# Rattus norvegicus Phospholipase ABHD3 (Abhd3)

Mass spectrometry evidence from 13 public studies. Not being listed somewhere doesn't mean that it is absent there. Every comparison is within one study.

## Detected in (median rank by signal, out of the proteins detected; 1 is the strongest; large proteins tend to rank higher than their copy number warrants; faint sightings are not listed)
trigeminal ganglion: #1600 of 4800 (1 study)
cerebellar white matter: #2000 of 4900 (1 study)
cerebellum molecular layer: #2100 of 5100 (1 study)
medial amygdala: #2100 of 4500 (1 study)
spinal cord: #3100 of 6700 (2 studies, 2300 to 3900)
hippocampus: #3000 of 5600 (5 studies, 2000 to 3600)
testis: #3200 of 5600 (1 study)
frontal cortex: #3800 of 5800 (2 studies, 3000 to 4600)

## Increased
spinal cord of adult Sprague-Dawley rats | cryoapplication spinal cord injury site vs intact (15 h) | 1.6-fold (n=2)